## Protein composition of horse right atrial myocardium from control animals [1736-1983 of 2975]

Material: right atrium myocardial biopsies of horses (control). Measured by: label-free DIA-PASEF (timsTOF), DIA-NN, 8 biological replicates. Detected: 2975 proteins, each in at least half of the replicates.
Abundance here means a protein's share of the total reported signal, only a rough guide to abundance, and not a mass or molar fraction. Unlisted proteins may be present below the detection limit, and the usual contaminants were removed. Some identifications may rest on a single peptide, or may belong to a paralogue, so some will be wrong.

| gene | protein name | share (ppm) | found in |
| --- | --- | --- | --- |
| PCBP1 | Isoform of A0A9L0SKS1, Poly(rC) binding protein 1 | 38 | 8/8 |
| DPYSL4 | Isoform of F6RVP2, Dihydropyrimidinase like 4 | 38 | 8/8 |
| CIRBP | Cold-inducible RNA-binding protein | 38 | 8/8 |
| ENSA | Isoform of A0A9L0R4E0, Endosulfine alpha | 38 | 8/8 |
| FUBP1 | Isoform of F6ZYU6, Far upstream element binding protein 1 | 38 | 8/8 |
| PMM2 | Isoform of A0A9L0S2J6, Phosphomannomutase | 37 | 8/8 |
| L3HYPDH | Trans-L-3-hydroxyproline dehydratase | 37 | 8/8 |
| TDRD1 | Tudor domain containing 1 | 37 | 5/8 |
| SPG7 | Isoform of A0A3Q2HY40, SPG7 matrix AAA peptidase subunit, paraplegin | 37 | 6/8 |
| PRDM5 | Isoform of A0A9L0S215, Zinc finger protein | 37 | 5/8 |
| COA3 | Uncharacterized protein | 37 | 7/8 |
| TRAP1 | Isoform of A0A9L0RFV7, TNF receptor associated protein 1 | 37 | 8/8 |
| SOCS2 | Isoform of A0A3Q2LMJ0, Suppressor of cytokine signaling 2 | 37 | 8/8 |
| SERBP1 | Isoform of A0A9L0T4W1, SERPINE1 mRNA binding protein 1 | 37 | 8/8 |
| SH3GLB1 | Isoform of F6YRF3, Endophilin-B1 | 37 | 6/8 |
| UBA5 | Ubiquitin-like modifier-activating enzyme 5 | 37 | 7/8 |
| DYNC1I2 | Isoform of F6WDD0, Dynein cytoplasmic 1 intermediate chain 2 | 37 | 8/8 |
| CSNK2B | Isoform of F6U5M8, Casein kinase II subunit beta | 37 | 8/8 |
| ABHD11 | Isoform of A0A5F5Q1D6, Abhydrolase domain containing 11 | 37 | 8/8 |
| SLC6A2 | Transporter | 37 | 8/8 |
| UBE2B | Ubiquitin conjugating enzyme E2 B | 37 | 8/8 |
| TPD52L2 | Isoform of A0A9L0RZY2, TPD52 like 2 | 37 | 8/8 |
| RCSD1 | Isoform of A0A9L0S1M4, RCSD domain containing 1 | 37 | 8/8 |
| CNPY2 | Canopy FGF signaling regulator 2 | 37 | 8/8 |
| VPS25 | Vacuolar protein-sorting-associated protein 25 | 36 | 8/8 |
| MYOC | Myocilin | 36 | 7/8 |
| TMEM65 | Isoform of A0A9L0RXU0, Transmembrane protein 65 | 36 | 8/8 |
| SCO1 | Isoform of F6SNL7, Synthesis of cytochrome C oxidase 1 | 36 | 6/8 |
| STUB1 | STIP1 homology and U-box containing protein 1 | 36 | 8/8 |
| DIS3L2 | DIS3-like exonuclease 2 | 36 | 6/8 |
| SSB | Isoform of A0A9L0S4G1, Lupus La protein-like protein | 36 | 8/8 |
| PTGFRN | Isoform of A0A3Q2I8G7, Prostaglandin F2 receptor inhibitor | 36 | 8/8 |
| LIAS | Isoform of A0A9L0R6J8, Lipoyl synthase, mitochondrial | 36 | 8/8 |
| HIF1AN | Isoform of F6WTY0, Hypoxia inducible factor 1 subunit alpha inhibitor | 36 | 8/8 |
| C1QC | Adiponectin B | 36 | 8/8 |
| NPM1 | Isoform of F6X9D3, Nucleophosmin 1 | 36 | 8/8 |
| EIF2S3B | protein-synthesizing GTPase | 36 | 8/8 |
| ATRN | Isoform of F6YWX3, Attractin | 36 | 7/8 |
| ATP1A2 | Isoform of A0A3Q2KVK7, Sodium/potassium-transporting ATPase subunit alpha | 36 | 8/8 |
| DYNC1LI1 | Dynein light intermediate chain | 36 | 8/8 |
| MINPP1 | Isoform of A0A9L0TIY7, Multiple inositol polyphosphate phosphatase 1 | 36 | 8/8 |
| LCLAT1 | Isoform of A0A9L0TAU8, Lysocardiolipin acyltransferase 1 | 36 | 7/8 |
| MAVS | Isoform of A0A3Q2ICL5, Mitochondrial antiviral signaling protein | 36 | 8/8 |
| F10 | Coagulation factor X | 36 | 8/8 |
| NDRG4 | Isoform of A0A9L0T850, NDRG family member 4 | 36 | 8/8 |
| A0A9L0T8X5 | Small ribosomal subunit protein uS14 | 36 | 8/8 |
| MRPL19 | Large ribosomal subunit protein bL19m | 36 | 8/8 |
| LASP1 | LIM and SH3 domain protein 1 | 36 | 8/8 |
| PARP1 | Isoform of A0A3Q2HCI1, Poly | 36 | 6/8 |
| VWA3B | Isoform of A0A9L0RMR4, von Willebrand factor A domain containing 3B | 36 | 5/8 |
| TOLLIP | Isoform of A0A9L0RQH7, Toll interacting protein | 35 | 8/8 |
| COPS3 | Isoform of F6U5X2, COP9 signalosome subunit 3 | 35 | 6/8 |
| MAT2B | Isoform of A0A3Q2GW29, Methionine adenosyltransferase 2 subunit beta | 35 | 8/8 |
| EIF4EBP2 | Isoform of F6V9W9, Eukaryotic translation initiation factor 4E binding protein 2 | 35 | 8/8 |
| ATP6V1E2 | ATPase H+ transporting V1 subunit E2 | 35 | 8/8 |
| ANKFY1 | Isoform of A0A9L0SDT5, Ankyrin repeat and FYVE domain containing 1 | 35 | 7/8 |
| ATP6V1E1 | Isoform of A0A9L0T6P7, ATPase H+ transporting V1 subunit E1 | 35 | 7/8 |
| ASS1 | Argininosuccinate synthase | 35 | 8/8 |
| SFPQ | Splicing factor proline and glutamine rich | 35 | 8/8 |
| VAMP3 | Vesicle associated membrane protein 3 | 35 | 8/8 |
| RPL6 | Isoform of A0A9L0TLM5, Ribosomal protein L6 | 35 | 8/8 |
| WDR13 | Isoform of F6SFV9, WD repeat domain 13 | 35 | 8/8 |
| FTL | Ferritin light chain | 35 | 8/8 |
| DAP3 | Isoform of F6QI84, Small ribosomal subunit protein mS29 | 35 | 8/8 |
| OSBPL1A | Oxysterol-binding protein | 35 | 8/8 |
| GADD45GIP1 | Large ribosomal subunit protein mL64 | 35 | 8/8 |
| PAM | Isoform of A0A5F5PQU7, Peptidylglycine alpha-amidating monooxygenase | 35 | 8/8 |
| TMED7 | Isoform of A0A9L0T9N2, Transmembrane p24 trafficking protein 7 | 35 | 8/8 |
| RPS5 | Ribosomal protein S5 | 35 | 7/8 |
| YAP1 | Isoform of F6T8H1, Yes1 associated transcriptional regulator | 35 | 8/8 |
| MT-ATP6 | ATP synthase F(0) complex subunit a | 35 | 8/8 |
| UBAC1 | Isoform of F7BE56, UBA domain containing 1 | 35 | 8/8 |
| PITPNB | Isoform of F6QUJ0, Phosphatidylinositol transfer protein beta | 35 | 8/8 |
| ATPAF2 | Isoform of A0A3Q2HNV9, ATP synthase mitochondrial F1 complex assembly factor 2 | 35 | 8/8 |
| SYNPO2 | Isoform of F6QCJ5, Synaptopodin 2 | 34 | 8/8 |
| CUL1 | Cullin 1 | 34 | 8/8 |
| CLINT1 | Isoform of A0A3Q2HGJ5, Clathrin interactor 1 | 34 | 8/8 |
| PROCR | Isoform of F6WIE7, Protein C receptor | 34 | 8/8 |
| BMP10 | Bone morphotic protein 10 | 34 | 6/8 |
| CAMK2B | Isoform of A0A3Q2I7U5, calcium/calmodulin-dependent protein kinase | 34 | 8/8 |
| CD74 | CD74 molecule | 34 | 7/8 |
| ACAD9 | Acyl-CoA dehydrogenase family member 9 | 34 | 8/8 |
| SLC25A10 | Solute carrier family 25 member 10 | 34 | 8/8 |
| DPT | Dermatopontin | 34 | 6/8 |
| A0A9L0S9S8 | Complex 1 LYR protein domain-containing protein | 34 | 7/8 |
| BAG6 | BAG cochaperone 6 | 34 | 6/8 |
| WDR12 | WD repeat domain 12 | 34 | 7/8 |
| PCNP | PEST proteolytic signal containing nuclear protein | 34 | 8/8 |
| HMGB3 | High mobility group box 3 | 34 | 8/8 |
| LACTB | Lactamase beta | 34 | 8/8 |
| ZFAT | Zinc finger and AT-hook domain containing | 34 | 5/8 |
| WAPL | Isoform of F6SF39, WAPL cohesin release factor | 34 | 4/8 |
| MRPL15 | Large ribosomal subunit protein uL15m | 34 | 8/8 |
| PLCD1 | Phosphoinositide phospholipase C | 34 | 8/8 |
| ZRANB3 | Zinc finger RANBP2-type containing 3 | 34 | 4/8 |
| JMJD6 | Isoform of A0A5F5PP77, Jumonji domain containing 6, arginine demethylase and lysine hydroxylase | 34 | 8/8 |
| SELENOO | Selenoprotein O | 34 | 8/8 |
| P02801 | Metallothionein-1B | 34 | 8/8 |
| PTMS | Isoform of A0A9L0R2D4, Parathymosin | 34 | 8/8 |
| HARS2 | Isoform of A0A9L0RXP9, histidine--tRNA ligase | 34 | 8/8 |
| ART4 | NAD(P)(+)--arginine ADP-ribosyltransferase | 33 | 8/8 |
| MAPK3 | Isoform of F7C0M6, Mitogen-activated protein kinase | 33 | 7/8 |
| PIP4K2A | Isoform of F6T580, Phosphatidylinositol-5-phosphate 4-kinase type 2 alpha | 33 | 7/8 |
| PSMB9 | Proteasome subunit beta | 33 | 8/8 |
| TPMT | Thiopurine S-methyltransferase | 33 | 5/8 |
| SUGT1 | Isoform of A0A9L0S3F5, SGT1 homolog, MIS12 kinetochore complex assembly cochaperone | 33 | 8/8 |
| MRPL13 | Mitochondrial ribosomal protein L13 | 33 | 5/8 |
| EIF5 | Eukaryotic translation initiation factor 5 | 33 | 8/8 |
| WWC3 | Isoform of A0A5F5PV81, WWC family member 3 | 33 | 8/8 |
| EEA1 | Isoform of A0A3Q2IC79, Early endosome antigen 1 | 33 | 8/8 |
| TOM1L2 | Isoform of A0A9L0SDE7, Target of myb1 like 2 membrane trafficking protein | 33 | 8/8 |
| RHOC | Isoform of A0A9L0S2Q5, Ras homolog family member C | 33 | 8/8 |
| LOC100050047 | Peptidase S1 domain-containing protein | 33 | 7/8 |
| NPEPL1 | Isoform of F7B8T0, Aminopeptidase like 1 | 33 | 8/8 |
| ATE1 | Arginyl-tRNA--protein transferase 1 | 33 | 8/8 |
| PTGR1 | Prostaglandin reductase 1 | 33 | 8/8 |
| TINAGL1 | Isoform of A0A9L0S2I3, Tubulointerstitial nephritis antigen like 1 | 33 | 8/8 |
| EML1 | Isoform of A0A3Q2I5D1, EMAP like 1 | 33 | 8/8 |
| DCTN3 | Isoform of F6ZVN7, Dynactin subunit 3 | 33 | 7/8 |
| ANK2 | Isoform of F6SQP2, Ankyrin 2 | 33 | 8/8 |
| RENBP | N-acylglucosamine 2-epimerase | 33 | 8/8 |
| RPL4 | Large ribosomal subunit protein uL4 | 33 | 7/8 |
| NONO | Isoform of F6UBF6, Non-POU domain containing octamer binding | 33 | 8/8 |
| IGFBP7 | Insulin like growth factor binding protein 7 | 33 | 8/8 |
| RPN2 | Isoform of F7A3I2, Dolichyl-diphosphooligosaccharide--protein glycosyltransferase subunit 2 | 33 | 8/8 |
| HSD17B12 | Hydroxysteroid 17-beta dehydrogenase 12 | 33 | 8/8 |
| COX14 | Uncharacterized protein | 33 | 8/8 |
| POSTN | Isoform of F6Y0G5, Periostin | 32 | 8/8 |
| PRMT1 | Isoform of A0A9L0RKB3, Protein arginine methyltransferase 1 | 32 | 8/8 |
| ACP2 | Isoform of A0A9L0S512, Acid phosphatase 2, lysosomal | 32 | 8/8 |
| MRPL3 | Isoform of A0A9L0SX72, Large ribosomal subunit protein uL3m | 32 | 8/8 |
| PLCB1 | 1-phosphatidylinositol 4,5-bisphosphate phosphodiesterase | 32 | 8/8 |
| LOC111771128 | TRIO and F-actin binding protein | 32 | 8/8 |
| RAB18 | Ras-related protein Rab-18 | 32 | 8/8 |
| GLA | Isoform of A0A9L0SJG7, Galactosidase alpha | 32 | 8/8 |
| MRC2 | Isoform of F6SEM5, Mannose receptor C type 2 | 32 | 8/8 |
| MRPL47 | Large ribosomal subunit protein uL29m | 32 | 6/8 |
| LOC100049912 | Isoform of F6XQN7, RAP1A, member of RAS onco family | 32 | 8/8 |
| PLCG1 | Isoform of F6Y6N2, Phospholipase C gamma 1 | 32 | 8/8 |
| PRKAR2B | Protein kinase cAMP-dependent type II regulatory subunit beta | 32 | 8/8 |
| CALCOCO2 | Isoform of A0A5F5Q1K7, Calcium binding and coiled-coil domain 2 | 32 | 8/8 |
| DNAJC19 | Isoform of A0A9L0RVC3, DnaJ heat shock protein family (Hsp40) member C19 | 32 | 8/8 |
| TACC2 | Isoform of A0A3Q2HTI7, Transforming acidic coiled-coil containing protein 2 | 32 | 8/8 |
| CADM1 | Isoform of A0A5F5PGJ5, Cell adhesion molecule 1 | 32 | 8/8 |
| COQ3 | Coenzyme Q3, methyltransferase | 32 | 8/8 |
| ACTR1A | Actin related protein 1A | 32 | 8/8 |
| AFDN | Isoform of A0A3Q2L1F7, Afadin, adherens junction formation factor | 32 | 8/8 |
| PFDN6 | Prefoldin subunit 6 | 32 | 8/8 |
| TIPRL | TOR signaling pathway regulator | 32 | 7/8 |
| NUDT21 | Nudix hydrolase 21 | 32 | 8/8 |
| ETFRF1 | Electron transfer flavoprotein regulatory factor 1 | 32 | 8/8 |
| LOC100051778 | 60S ribosomal protein L21 | 32 | 7/8 |
| RAB14 | Isoform of A0A9L0S7M8, Ras-related protein Rab-14 | 32 | 8/8 |
| ACTR3B | Isoform of A0A3Q2HP51, Actin related protein 3B | 32 | 7/8 |
| GET3 | Guided entry of tail-anchored proteins factor 3, ATPase | 32 | 7/8 |
| PPP1R13L | Protein phosphatase 1 regulatory subunit 13 like | 32 | 8/8 |
| STRN | Striatin | 31 | 8/8 |
| HTRA2 | Isoform of A0A9L0SD65, HtrA serine peptidase 2 | 31 | 8/8 |
| DNAJB4 | DnaJ heat shock protein family (Hsp40) member B4 | 31 | 8/8 |
| IL20RB | Isoform of A0A5F5PPH3, Cytoplasmic protein | 31 | 7/8 |
| KCNQ1 | Isoform of A0A9L0RC14, Potassium voltage-gated channel subfamily Q member 1 | 31 | 5/8 |
| AZU1 | Azurocidin 1 | 31 | 7/8 |
| PPP1R12C | Protein phosphatase 1 regulatory subunit 12C | 31 | 8/8 |
| LOC100058771 | Galectin | 31 | 4/8 |
| PUF60 | Isoform of F6SJL8, Poly(U)-binding-splicing factor PUF60 | 31 | 7/8 |
| MRPL46 | Mitochondrial ribosomal protein L46 | 31 | 6/8 |
| COPS6 | Isoform of A0A9L0QZ48, COP9 signalosome complex subunit 6 | 31 | 8/8 |
| THYN1 | Thymocyte nuclear protein 1 | 31 | 8/8 |
| BCAM | Isoform of A0A9L0SUV9, Basal cell adhesion molecule | 31 | 8/8 |
| CHCHD2 | Isoform of F7DBR8, Coiled-coil-helix-coiled-coil-helix domain containing 2 | 31 | 8/8 |
| CPN2 | Carboxypeptidase N subunit 2 | 31 | 8/8 |
| TIMM21 | Isoform of F6XI41, Translocase of inner mitochondrial membrane 21 | 31 | 8/8 |
| MYDGF | Uncharacterized protein | 31 | 8/8 |
| DDX6 | RNA helicase | 31 | 8/8 |
| NCAM1 | Isoform of F7E1B4, Neural cell adhesion molecule 1 | 31 | 8/8 |
| RPRD1B | Isoform of A0A9L0TIH5, Regulation of nuclear pre-mRNA domain-containing protein | 31 | 8/8 |
| RDH13 | Isoform of F6VQ31, Retinol dehydrogenase 13 | 31 | 8/8 |
| MRPL37 | Mitochondrial ribosomal protein L37 | 31 | 8/8 |
| PCNA | Proliferating cell nuclear antigen | 31 | 8/8 |
| MRPL41 | Mitochondrial ribosomal protein L41 | 31 | 6/8 |
| EIF3H | Isoform of A0A9L0TIV4, Eukaryotic translation initiation factor 3 subunit H | 31 | 7/8 |
| UTRN | Utrophin | 31 | 7/8 |
| LRRFIP1 | Isoform of F6YGR4, LRR binding FLII interacting protein 1 | 30 | 7/8 |
| NAP1L1 | Isoform of A0A3Q2HB79, Nucleosome assembly protein 1 like 1 | 30 | 8/8 |
| MAP1B | Microtubule associated protein 1B | 30 | 8/8 |
| MTAP | S-methyl-5'-thioadenosine phosphorylase | 30 | 8/8 |
| RPL14 | Large ribosomal subunit protein eL14 | 30 | 7/8 |
| COQ7 | 5-demethoxyubiquinone hydroxylase, mitochondrial | 30 | 8/8 |
| EPHX1 | Isoform of A0A9L0TSG4, Epoxide hydrolase 1 | 30 | 8/8 |
| EIPR1 | EARP and GARP complex-interacting protein 1 | 30 | 8/8 |
| DYSF | Dysferlin | 30 | 8/8 |
| C8B | Complement C8 beta chain | 30 | 8/8 |
| GMFB | Glia maturation factor | 30 | 8/8 |
| SMIM20 | Small integral membrane protein 20 | 30 | 6/8 |
| SERPINB10 | Serpin family B member 10 | 30 | 6/8 |
| LOC100051370 | Myosin light chain 12B | 30 | 8/8 |
| MBLAC1 | Metallo-beta-lactamase domain containing 1 | 30 | 8/8 |
| DMD | Dystrophin | 30 | 8/8 |
| RPL7A | 60S ribosomal protein L7a | 30 | 7/8 |
| USP15 | Isoform of F6T5N4, Ubiquitin specific peptidase 15 | 30 | 8/8 |
| MRPL45 | Isoform of A0A9L0R3L4, Mitochondrial ribosomal protein L45 | 30 | 6/8 |
| OTUB1 | Isoform of A0A5F5PH49, OTU deubiquitinase, ubiquitin aldehyde binding 1 | 30 | 7/8 |
| UAP1 | UDP-N-acetylglucosamine pyrophosphorylase 1 | 30 | 8/8 |
| ELAVL1 | ELAV like RNA binding protein 1 | 30 | 6/8 |
| ACOX3 | Acyl-coenzyme A oxidase | 30 | 7/8 |
| HSPBP1 | HSPA (Hsp70) binding protein 1 | 30 | 8/8 |
| DHX15 | DEAH-box helicase 15 | 30 | 8/8 |
| CD14 | Monocyte differentiation antigen CD14 | 30 | 6/8 |
| CTNNB1 | Isoform of F7DDS3, Catenin beta 1 | 30 | 8/8 |
| TSSC4 | Tumor suppressing subtransferable candidate 4 | 30 | 7/8 |
| SLC45A2 | Isoform of A0A9L0RPV4, Solute carrier family 45 member 2 | 30 | 8/8 |
| CAPN5 | Isoform of A0A9L0TQT7, Calpain 5 | 30 | 6/8 |
| PSMF1 | Isoform of F6YY33, Proteasome inhibitor subunit 1 | 30 | 6/8 |
| PRSS23 | Serine protease 23 | 30 | 6/8 |
| SGCA | Isoform of F6ZS51, Sarcoglycan alpha | 30 | 8/8 |
| CCDC124 | Coiled-coil domain containing 124 | 30 | 8/8 |
| FKBP7 | peptidylprolyl isomerase | 30 | 8/8 |
| LOC106780831 | medium-chain acyl-CoA ligase | 30 | 8/8 |
| ACTR1B | Isoform of A0A3Q2GZP6, Actin related protein 1B | 30 | 7/8 |
| LOC100055297 | trypsin | 30 | 5/8 |
| FUCA1 | Alpha-L-fucosidase | 29 | 8/8 |
| RPS4X | Isoform of A0A9L0SN31, 40S ribosomal protein S4 | 29 | 7/8 |
| VASP | Vasodilator stimulated phosphoprotein | 29 | 8/8 |
| USP11 | Isoform of F6PT23, Ubiquitin specific peptidase 11 | 29 | 7/8 |
| PODXL | Podocalyxin | 29 | 7/8 |
| NUDT19 | Nudix hydrolase 19 | 29 | 8/8 |
| LOC111772418 | Large ribosomal subunit protein uL5 | 29 | 8/8 |
| ABCA8 | Isoform of F7D8B7, ATP binding cassette subfamily A member 8 | 29 | 8/8 |
| CREG1 | Cellular repressor of E1A stimulateds 1 | 29 | 6/8 |
| PODN | Isoform of A0A9L0TSA6, Podocan | 29 | 6/8 |
| PSMD12 | Proteasome 26S subunit, non-ATPase 12 | 29 | 8/8 |
| UFSP1 | Uncharacterized protein | 29 | 7/8 |
| REELD1 | Isoform of A0A9L0TNH3, Reeler domain containing 1 | 29 | 8/8 |
| UBAP2L | Isoform of F6V7P0, Ubiquitin associated protein 2 like | 29 | 8/8 |
| PACSIN2 | Protein kinase C and casein kinase substrate in neurons 2 | 29 | 8/8 |
| ARRB1 | Arrestin beta 1 | 29 | 8/8 |
| CPVL | Carboxypeptidase vitellogenic like | 29 | 8/8 |
| GNB4 | Isoform of A0A9L0R977, G protein subunit beta 4 | 29 | 8/8 |
| SPINK5 | Serine peptidase inhibitor Kazal type 5 | 29 | 8/8 |
| RPS26 | Isoform of F6YKH4, Ribosomal protein S26 | 29 | 7/8 |
| KLC1 | Isoform of A0A9L0RPB1, Kinesin light chain | 29 | 8/8 |
| SNRPC | Isoform of F6ZQ11, U1 small nuclear ribonucleoprotein C | 29 | 7/8 |
| DLG1 | Isoform of A0A3Q2I4R1, Discs large MAGUK scaffold protein 1 | 29 | 6/8 |
| C1H15orf40 | Homer scaffold protein 2 | 29 | 7/8 |
| ATP6V1G1 | V-type proton ATPase subunit G | 29 | 8/8 |
| CTPS1 | Isoform of A0A9L0RBM7, CTP synthase | 28 | 7/8 |
| OGFR | Opioid growth factor receptor | 28 | 8/8 |
| HNRNPF | Heteroous nuclear ribonucleoprotein F | 28 | 8/8 |